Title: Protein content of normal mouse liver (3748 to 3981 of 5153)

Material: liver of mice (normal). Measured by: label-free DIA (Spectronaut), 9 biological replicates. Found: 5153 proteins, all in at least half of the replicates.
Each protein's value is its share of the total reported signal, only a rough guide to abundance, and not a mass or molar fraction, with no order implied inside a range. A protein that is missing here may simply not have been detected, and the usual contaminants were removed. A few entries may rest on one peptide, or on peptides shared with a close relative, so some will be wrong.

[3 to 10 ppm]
{"gene name": "Abhd5", "protein name": "1-acylglycerol-3-phosphate O-acyltransferase ABHD5"}
{"gene name": "Ablim3", "protein name": "Actin-binding LIM protein 3"}
{"gene name": "Acot9", "protein name": "Acyl-coenzyme A thioesterase 9, mitochondrial"}
{"gene name": "Afg1l", "protein name": "AFG1-like ATPase"}
{"gene name": "Alas2", "protein name": "5-aminolevulinate synthase, erythroid-specific, mitochondrial"}
{"gene name": "Alkbh3", "protein name": "Alpha-ketoglutarate-dependent dioxygenase alkB homolog 3"}
{"gene name": "Alkbh5", "protein name": "RNA demethylase ALKBH5"}
{"gene name": "Arap1", "protein name": "Arf-GAP with Rho-GAP domain, ANK repeat and PH domain-containing protein 1"}
{"gene name": "Arfgap1", "protein name": "ADP-ribosylation factor GTPase-activating protein 1"}
{"gene name": "Arsa", "protein name": "Arylsulfatase A"}
{"gene name": "Asns", "protein name": "Asparagine synthetase [glutamine-hydrolyzing]"}
{"gene name": "Atp6v1f", "protein name": "V-type proton ATPase subunit F"}
{"gene name": "B3gat3", "protein name": "Galactosylgalactosylxylosylprotein 3-beta-glucuronosyltransferase 3"}
{"gene name": "Bid", "protein name": "BH3-interacting domain death agonist"}
{"gene name": "Bmp2k", "protein name": "BMP-2-inducible protein kinase"}
{"gene name": "Bnip3l", "protein name": "BCL2/adenovirus E1B 19 kDa protein-interacting protein 3-like"}
{"gene name": "C1s1", "protein name": "Complement C1s-1 subcomponent"}
{"gene name": "C9", "protein name": "Complement component C9"}
{"gene name": "Carnmt1", "protein name": "Carnosine N-methyltransferase"}
{"gene name": "Ccdc43", "protein name": "Coiled-coil domain-containing protein 43"}
{"gene name": "Cdc123", "protein name": "Translation initiation factor eIF2 assembly protein"}
{"gene name": "Cdc42ep1", "protein name": "Cdc42 effector protein 1"}
{"gene name": "Cdk9", "protein name": "Cyclin-dependent kinase 9"}
{"gene name": "Cdkn2aip", "protein name": "CDKN2A-interacting protein"}
{"gene name": "Cfp", "protein name": "Properdin"}
{"gene name": "Chchd1", "protein name": "Small ribosomal subunit protein mS37"}
{"gene name": "Chmp6", "protein name": "Charged multivesicular body protein 6"}
{"gene name": "Ciao2b", "protein name": "Cytosolic iron-sulfur assembly component 2B"}
{"gene name": "Ciao3", "protein name": "Cytosolic iron-sulfur assembly component 3"}
{"gene name": "Cnot1", "protein name": "CCR4-NOT transcription complex subunit 1"}
{"gene name": "Col3a1", "protein name": "Collagen alpha-1(III) chain"}
{"gene name": "Col5a2", "protein name": "Collagen alpha-2(V) chain"}
{"gene name": "Commd1", "protein name": "COMM domain-containing protein 1"}
{"gene name": "Commd4", "protein name": "COMM domain-containing protein 4"}
{"gene name": "Commd8", "protein name": "COMM domain-containing protein 8"}
{"gene name": "Cox7a2l", "protein name": "Cytochrome c oxidase subunit 7A2-like, mitochondrial"}
{"gene name": "Crbn", "protein name": "Protein cereblon"}
{"gene name": "Cstf1", "protein name": "Cleavage stimulation factor subunit 1"}
{"gene name": "Ctnnbl1", "protein name": "Beta-catenin-like protein 1"}
{"gene name": "Dgat2", "protein name": "Diacylglycerol O-acyltransferase 2"}
{"gene name": "Dhrs13", "protein name": "Dehydrogenase/reductase SDR family member 13"}
{"gene name": "Dhrs3", "protein name": "Short-chain dehydrogenase/reductase 3"}
{"gene name": "Dhx29", "protein name": "ATP-dependent RNA helicase DHX29"}
{"gene name": "Dhx30", "protein name": "ATP-dependent RNA helicase DHX30"}
{"gene name": "Diablo", "protein name": "Diablo IAP-binding mitochondrial protein"}
{"gene name": "Dmac2l", "protein name": "ATP synthase subunit s, mitochondrial"}
{"gene name": "Dnajc22", "protein name": "DnaJ homolog subfamily C member 22"}
{"gene name": "Dnajc25", "protein name": "DnaJ homolog subfamily C member 25"}
{"gene name": "Dtnb", "protein name": "Dystrobrevin beta"}
{"gene name": "Edc4", "protein name": "Enhancer of mRNA-decapping protein 4"}
{"gene name": "Efr3a", "protein name": "Protein EFR3 homolog A"}
{"gene name": "Egf", "protein name": "Pro-epidermal growth factor"}
{"gene name": "Eif4ebp1", "protein name": "Eukaryotic translation initiation factor 4E-binding protein 1"}
{"gene name": "Elp1", "protein name": "Elongator complex protein 1"}
{"gene name": "Elp3", "protein name": "Elongator complex protein 3"}
{"gene name": "Eogt", "protein name": "EGF domain-specific O-linked N-acetylglucosamine transferase"}
{"gene name": "Epm2aip1", "protein name": "EPM2A-interacting protein 1"}
{"gene name": "Exoc1", "protein name": "Exocyst complex component 1"}
{"gene name": "Exosc1", "protein name": "Exosome complex component CSL4"}
{"gene name": "Exosc3", "protein name": "Exosome complex component RRP40"}
{"gene name": "Exosc4", "protein name": "Exosome complex component RRP41"}
{"gene name": "Exosc7", "protein name": "Exosome complex exonuclease RRP42"}
{"gene name": "Exosc8", "protein name": "Exosome complex component RRP43"}
{"gene name": "Ezr", "protein name": "Ezrin"}
{"gene name": "Faf1", "protein name": "FAS-associated factor 1"}
{"gene name": "Fam3c", "protein name": "Protein FAM3C"}
{"gene name": "Fam83h", "protein name": "Protein FAM83H"}
{"gene name": "Fnta", "protein name": "Protein farnesyltransferase/geranylgeranyltransferase type-1 subunit alpha"}
{"gene name": "Folr2", "protein name": "Folate receptor beta"}
{"gene name": "Foxred1", "protein name": "FAD-dependent oxidoreductase domain-containing protein 1"}
{"gene name": "Ganc", "protein name": "Neutral alpha-glucosidase C"}
{"gene name": "Gbp3", "protein name": "Guanylate-binding protein 3"}
{"gene name": "Gdpgp1", "protein name": "GDP-D-glucose phosphorylase 1"}
{"gene name": "Gfra1", "protein name": "GDNF family receptor alpha-1"}
{"gene name": "Gnpat", "protein name": "Dihydroxyacetone phosphate acyltransferase"}
{"gene name": "Golga2", "protein name": "Golgin subfamily A member 2"}
{"gene name": "Golph3", "protein name": "Golgi phosphoprotein 3"}
{"gene name": "Golt1a", "protein name": "Vesicle transport protein GOT1A"}
{"gene name": "Gpat3", "protein name": "Glycerol-3-phosphate acyltransferase 3"}
{"gene name": "Gpcpd1", "protein name": "Glycerophosphocholine phosphodiesterase GPCPD1"}
{"gene name": "Gsk3a", "protein name": "Glycogen synthase kinase-3 alpha"}
{"gene name": "Gsk3b", "protein name": "Glycogen synthase kinase-3 beta"}
{"gene name": "Gtf2f2", "protein name": "General transcription factor IIF subunit 2"}
{"gene name": "Gtpbp4", "protein name": "GTP-binding protein 4"}
{"gene name": "Gys1", "protein name": "Glycogen [starch] synthase, muscle"}
{"gene name": "Hspbp1", "protein name": "Hsp70-binding protein 1"}
{"gene name": "Ifit1", "protein name": "Antiviral innate immune response effector IFIT1"}
{"gene name": "Igfbp7", "protein name": "Insulin-like growth factor-binding protein 7"}
{"gene name": "Inf2", "protein name": "Inverted formin-2"}
{"gene name": "Inhbc", "protein name": "Inhibin beta C chain"}
{"gene name": "Ipo4", "protein name": "Importin-4"}
{"gene name": "Ipo9", "protein name": "Importin-9"}
{"gene name": "Irgq", "protein name": "Immunity-related GTPase family Q protein"}
{"gene name": "Itch", "protein name": "E3 ubiquitin-protein ligase Itchy"}
{"gene name": "Itih3", "protein name": "Inter-alpha-trypsin inhibitor heavy chain H3"}
{"gene name": "Itpr2", "protein name": "Inositol 1,4,5-trisphosphate-gated calcium channel ITPR2"}
{"gene name": "Kank2", "protein name": "KN motif and ankyrin repeat domain-containing protein 2"}
{"gene name": "Kdsr", "protein name": "3-ketodihydrosphingosine reductase"}
{"gene name": "Kgd4", "protein name": "Alpha-ketoglutarate dehydrogenase component 4"}
{"gene name": "Khdrbs3", "protein name": "KH domain-containing, RNA-binding, signal transduction-associated protein 3"}
{"gene name": "Lama5", "protein name": "Laminin subunit alpha-5"}
{"gene name": "Lcn2", "protein name": "Neutrophil gelatinase-associated lipocalin"}
{"gene name": "Ldlrap1", "protein name": "Low density lipoprotein receptor adapter protein 1"}
{"gene name": "Lemd2", "protein name": "LEM domain-containing protein 2"}
{"gene name": "Llgl2", "protein name": "LLGL scribble cell polarity complex component 2"}
{"gene name": "Lnpep", "protein name": "Leucyl-cystinyl aminopeptidase"}
{"gene name": "Lsm14a", "protein name": "Protein LSM14 homolog A"}
{"gene name": "Magix", "protein name": "PDZ domain-containing protein MAGIX"}
{"gene name": "Map7", "protein name": "Ensconsin"}
{"gene name": "Map7d1", "protein name": "MAP7 domain-containing protein 1"}
{"gene name": "Mapkapk2", "protein name": "MAP kinase-activated protein kinase 2"}
{"gene name": "Masp2", "protein name": "Mannan-binding lectin serine protease 2"}
{"gene name": "Mbnl2", "protein name": "Muscleblind-like protein 2"}
{"gene name": "Mcam", "protein name": "Cell surface glycoprotein MUC18"}
{"gene name": "Micu1", "protein name": "Calcium uptake protein 1, mitochondrial"}
{"gene name": "Mindy3", "protein name": "Ubiquitin carboxyl-terminal hydrolase MINDY-3"}
{"gene name": "Mlxipl", "protein name": "Carbohydrate-responsive element-binding protein"}
{"gene name": "Mms19", "protein name": "MMS19 nucleotide excision repair protein homolog"}
{"gene name": "Mprip", "protein name": "Myosin phosphatase Rho-interacting protein"}
{"gene name": "Mrpl20", "protein name": "Large ribosomal subunit protein bL20m"}
{"gene name": "Mtif3", "protein name": "Translation initiation factor IF-3, mitochondrial"}
{"gene name": "Mvb12a", "protein name": "Multivesicular body subunit 12A"}
{"gene name": "Myd88", "protein name": "Myeloid differentiation primary response protein MyD88"}
{"gene name": "Myef2", "protein name": "Myelin expression factor 2"}
{"gene name": "Naa25", "protein name": "N-alpha-acetyltransferase 25, NatB auxiliary subunit"}
{"gene name": "Nabp2", "protein name": "SOSS complex subunit B1"}
{"gene name": "Nek9", "protein name": "Serine/threonine-protein kinase Nek9"}
{"gene name": "Ngef", "protein name": "Ephexin-1"}
{"gene name": "Ngp", "protein name": "Neutrophilic granule protein"}
{"gene name": "Nisch", "protein name": "Nischarin"}
{"gene name": "Nr3c1", "protein name": "Glucocorticoid receptor"}
{"gene name": "Nt5c3a", "protein name": "Cytosolic 5'-nucleotidase 3A"}
{"gene name": "Nt5dc1", "protein name": "5'-nucleotidase domain-containing protein 1"}
{"gene name": "Nufip2", "protein name": "FMR1-interacting protein NUFIP2"}
{"gene name": "Nup37", "protein name": "Nucleoporin Nup37"}
{"gene name": "Nup98", "protein name": "Nuclear pore complex protein Nup98-Nup96"}
{"gene name": "Ogt", "protein name": "UDP-N-acetylglucosamine--peptide N-acetylglucosaminyltransferase 110 kDa subunit"}
{"gene name": "Optn", "protein name": "Optineurin"}
{"gene name": "Osbpl11", "protein name": "Oxysterol-binding protein-related protein 11"}
{"gene name": "Osgep", "protein name": "tRNA N6-adenosine threonylcarbamoyltransferase"}
{"gene name": "Oxr1", "protein name": "Oxidation resistance protein 1"}
{"gene name": "Pak4", "protein name": "Serine/threonine-protein kinase PAK 4"}
{"gene name": "Pias1", "protein name": "E3 SUMO-protein ligase PIAS1"}
{"gene name": "Pik3r1", "protein name": "Phosphatidylinositol 3-kinase regulatory subunit alpha"}
{"gene name": "Pkn2", "protein name": "Serine/threonine-protein kinase N2"}
{"gene name": "Pmvk", "protein name": "Phosphomevalonate kinase"}
{"gene name": "Pnn", "protein name": "Pinin"}
{"gene name": "Polr2a", "protein name": "DNA-directed RNA polymerase II subunit RPB1"}
{"gene name": "Polr2e", "protein name": "DNA-directed RNA polymerases I, II, and III subunit RPABC1"}
{"gene name": "Polr2h", "protein name": "DNA-directed RNA polymerases I, II, and III subunit RPABC3"}
{"gene name": "Prmt5", "protein name": "Protein arginine N-methyltransferase 5"}
{"gene name": "Prpf31", "protein name": "U4/U6 small nuclear ribonucleoprotein Prp31"}
{"gene name": "Psmd10", "protein name": "26S proteasome non-ATPase regulatory subunit 10"}
{"gene name": "Psme4", "protein name": "Proteasome activator complex subunit 4"}
{"gene name": "Pten", "protein name": "Phosphatidylinositol 3,4,5-trisphosphate 3-phosphatase and dual-specificity protein phosphatase PTEN"}
{"gene name": "Ptgis", "protein name": "Prostacyclin synthase"}
{"gene name": "Ptpn23", "protein name": "Tyrosine-protein phosphatase non-receptor type 23"}
{"gene name": "Ptprd", "protein name": "Receptor-type tyrosine-protein phosphatase delta"}
{"gene name": "Pum1", "protein name": "Pumilio homolog 1"}
{"gene name": "Rab3gap1", "protein name": "Rab3 GTPase-activating protein catalytic subunit"}
{"gene name": "Rab3gap2", "protein name": "Rab3 GTPase-activating protein non-catalytic subunit"}
{"gene name": "Rabgap1l", "protein name": "Rab GTPase-activating protein 1-like"}
{"gene name": "Rae1", "protein name": "mRNA export factor"}
{"gene name": "Rai14", "protein name": "Ankycorbin"}
{"gene name": "Ralbp1", "protein name": "RalA-binding protein 1"}
{"gene name": "Ralgapb", "protein name": "Ral GTPase-activating protein subunit beta"}
{"gene name": "Rarres2", "protein name": "Retinoic acid receptor responder protein 2"}
{"gene name": "Rbm17", "protein name": "Splicing factor 45"}
{"gene name": "Rbm4", "protein name": "RNA-binding protein 4"}
{"gene name": "Rbpms2", "protein name": "RNA-binding protein with multiple splicing 2"}
{"gene name": "Rcc1l", "protein name": "RCC1-like G exchanging factor-like protein"}
{"gene name": "Rock1", "protein name": "Rho-associated protein kinase 1"}
{"gene name": "Rpa1", "protein name": "Replication protein A 70 kDa DNA-binding subunit"}
{"gene name": "Safb2", "protein name": "Scaffold attachment factor B2"}
{"gene name": "Saysd1", "protein name": "SAYSvFN domain-containing protein 1"}
{"gene name": "Scyl1", "protein name": "N-terminal kinase-like protein"}
{"gene name": "Sdf4", "protein name": "45 kDa calcium-binding protein"}
{"gene name": "Sdhaf2", "protein name": "Succinate dehydrogenase assembly factor 2, mitochondrial"}
{"gene name": "Seh1l", "protein name": "Nucleoporin SEH1"}
{"gene name": "Serf2", "protein name": "Small EDRK-rich factor 2"}
{"gene name": "Serinc1", "protein name": "Serine incorporator 1"}
{"gene name": "Serinc3", "protein name": "Serine incorporator 3"}
{"gene name": "Serpina3n", "protein name": "Serine protease inhibitor A3N"}
{"gene name": "Shoc2", "protein name": "Leucine-rich repeat protein SHOC-2"}
{"gene name": "Shroom2", "protein name": "Protein Shroom2"}
{"gene name": "Sidt2", "protein name": "SID1 transmembrane family member 2"}
{"gene name": "Slc16a2", "protein name": "Monocarboxylate transporter 8"}
{"gene name": "Slc30a1", "protein name": "Proton-coupled zinc antiporter SLC30A1"}
{"gene name": "Slc35b1", "protein name": "Solute carrier family 35 member B1"}
{"gene name": "Slc35b2", "protein name": "Adenosine 3'-phospho 5'-phosphosulfate transporter 1"}
{"gene name": "Slc3a2", "protein name": "Amino acid transporter heavy chain SLC3A2"}
{"gene name": "Smarce1", "protein name": "SWI/SNF-related matrix-associated actin-dependent regulator of chromatin subfamily E member 1"}
{"gene name": "Snx15", "protein name": "Sorting nexin-15"}
{"gene name": "Sod3", "protein name": "Extracellular superoxide dismutase [Cu-Zn]"}
{"gene name": "Son", "protein name": "Protein SON"}
{"gene name": "Sorbs3", "protein name": "Vinexin"}
{"gene name": "Stat2", "protein name": "Signal transducer and activator of transcription 2"}
{"gene name": "Strn3", "protein name": "Striatin-3"}
{"gene name": "Stx8", "protein name": "Syntaxin-8"}
{"gene name": "Sumf2", "protein name": "Inactive C-alpha-formylglycine-generating enzyme 2"}
{"gene name": "Swap70", "protein name": "Switch-associated protein 70"}
{"gene name": "Szrd1", "protein name": "SUZ RNA-binding domain-containing"}
{"gene name": "Tap1", "protein name": "Antigen peptide transporter 1"}
{"gene name": "Tbc1d13", "protein name": "TBC1 domain family member 13"}
{"gene name": "TCAIM", "protein name": "T-cell activation inhibitor, mitochondrial"}
{"gene name": "Tex2", "protein name": "Testis-expressed protein 2"}
{"gene name": "Tmem70", "protein name": "Transmembrane protein 70, mitochondrial"}
{"gene name": "Tmem82", "protein name": "Transmembrane protein 82"}
{"gene name": "Tor2a", "protein name": "Torsin-2A"}
{"gene name": "Trim14", "protein name": "Tripartite motif-containing protein 14"}
{"gene name": "Triobp", "protein name": "TRIO and F-actin-binding protein"}
{"gene name": "Trip12", "protein name": "E3 ubiquitin-protein ligase TRIP12"}
{"gene name": "Txlna", "protein name": "Alpha-taxilin"}
{"gene name": "Txlng", "protein name": "Gamma-taxilin"}
{"gene name": "Tysnd1", "protein name": "Peroxisomal leader peptide-processing protease"}
{"gene name": "Ube2j1", "protein name": "Ubiquitin-conjugating enzyme E2 J1"}
{"gene name": "Ubqln4", "protein name": "Ubiquilin-4"}
{"gene name": "Ubxn6", "protein name": "UBX domain-containing protein 6"}
{"gene name": "Uqcc2", "protein name": "Ubiquinol-cytochrome c reductase complex assembly factor 2"}
{"gene name": "Uqcc4", "protein name": "Ubiquinol-cytochrome c reductase complex assembly factor 4"}
{"gene name": "Usp19", "protein name": "Ubiquitin carboxyl-terminal hydrolase 19"}
{"gene name": "Usp46", "protein name": "Ubiquitin carboxyl-terminal hydrolase 46"}
{"gene name": "Vps28", "protein name": "Vacuolar protein sorting-associated protein 28 homolog"}
{"gene name": "Vrk3", "protein name": "Serine/threonine-protein kinase VRK3"}
{"gene name": "Wapl", "protein name": "Wings apart-like protein homolog"}
{"gene name": "Wdr13", "protein name": "WD repeat-containing protein 13"}
{"gene name": "Wdr26", "protein name": "WD repeat-containing protein 26"}
{"gene name": "Wdr45", "protein name": "WD repeat domain phosphoinositide-interacting protein 4"}
{"gene name": "Wdr48", "protein name": "WD repeat-containing protein 48"}
{"gene name": "Xrcc5", "protein name": "X-ray repair cross-complementing protein 5"}
{"gene name": "Zdhhc5", "protein name": "Palmitoyltransferase ZDHHC5"}
{"gene name": "Zfyve1", "protein name": "Zinc finger FYVE domain-containing protein 1"}
{"gene name": "Znf622", "protein name": "Cytoplasmic 60S subunit biogenesis factor ZNF622"}
{"gene name": "Zzef1", "protein name": "Zinc finger ZZ-type and EF-hand domain-containing protein 1"}